DRG1 (Developmentally-regulated GTP-binding protein 1), Sus scrofa

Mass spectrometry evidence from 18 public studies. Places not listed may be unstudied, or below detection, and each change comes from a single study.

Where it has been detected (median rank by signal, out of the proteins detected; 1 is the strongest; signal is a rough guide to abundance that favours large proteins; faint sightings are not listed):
pancreas	no. 870 of 6500 (2 studies, 860 to 880)
pancreatic ductal organoids	no. 1200 of 8300 (1 study)
IPEC-J2 cells (Sus scrofa with Salmonella enterica)	no. 850 of 2100 (1 study)
IPEC-J2 cells	no. 880 of 2000 (1 study)
endometrium	no. 1600 of 5100 (1 study)
oocytes	no. 980 of 1700 (1 study)
small intestine submucosa	no. 880 of 1300 (1 study)
anterior pituitary cells	no. 2000 of 6400 (1 study)
pituitary gland	no. 2100 of 6400 (1 study)
proximal colon	no. 1500 of 3500 (1 study)
granulosa cells	no. 1500 of 3100 (1 study)
jejunum	no. 1700 of 3500 (1 study)
stomach pylorus	no. 1700 of 3000 (1 study)
liver	no. 2300 of 5600 (1 study)
longissimus dorsi muscle	no. 2200 of 5100 (1 study)
left atrium	no. 2300 of 5200 (1 study)
lung	no. 2500 of 6100 (1 study)
left ventricle	no. 2400 of 5000 (1 study)
right atrium	no. 2500 of 5200 (1 study)
right ventricle	no. 2400 of 5000 (1 study)
skeletal muscle	no. 1900 of 3000 (1 study)
duodenum	no. 2200 of 3500 (1 study)
caudate nucleus	no. 2800 of 5100 (1 study)
lung	no. 3100 of 4600 (1 study)

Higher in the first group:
longissimus dorsi muscle of small-body Lijiang pigs | 6 months vs 0 months old, small-body Lijiang pigs | 1.5x (n=3)